Title: Pi4k2b – Phosphatidylinositol 4-kinase type 2-beta, Rattus norvegicus

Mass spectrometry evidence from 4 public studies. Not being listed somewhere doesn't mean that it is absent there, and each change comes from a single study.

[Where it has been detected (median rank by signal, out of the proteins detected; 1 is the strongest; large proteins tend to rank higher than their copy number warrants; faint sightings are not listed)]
- INS-1 832/13 cells  rank 2000 of 3200 (1 study)
- submandibular gland  rank 3100 of 4700 (1 study)

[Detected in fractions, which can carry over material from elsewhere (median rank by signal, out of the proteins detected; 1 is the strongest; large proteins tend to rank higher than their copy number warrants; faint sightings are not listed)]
- L6 myoblasts, membranes  rank 730 of 6200 (1 study)

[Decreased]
- thapsigargin 200 nM (24 h) vs untreated [rat INS-1E insulinoma cells]: 1.5× (n=2)
- 1 day of differentiation vs undifferentiated myoblasts [membrane-enriched fraction of rat L6 myoblast cell line differentiated into myotubes]: 1.3× (n=3)
- 3 days of differentiation vs undifferentiated myoblasts [membrane-enriched fraction of rat L6 myoblast cell line differentiated into myotubes]: 1.9× (n=3)
- 7-day myotubes vs undifferentiated myoblasts [membrane-enriched fraction of rat L6 myoblast cell line differentiated into myotubes]: 2.2× (n=3)